== Chlorocebus sabaeus PDCD6IP (BRO1 domain-containing protein) [A0A0D9RAF7] ==

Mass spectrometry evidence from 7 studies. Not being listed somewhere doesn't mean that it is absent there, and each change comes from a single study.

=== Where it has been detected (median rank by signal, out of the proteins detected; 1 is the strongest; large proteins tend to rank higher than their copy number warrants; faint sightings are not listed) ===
  Vero E6 cells — #110 of 5100 (2 studies, 87 to 120)
  Vero E6 cells (Chlorocebus sabaeus with Severe acute respiratory syndrome coronavirus 2) — #280 of 2900 (6 studies, 97 to 370)
  COS-7 cells — #690 of 7900 (1 study)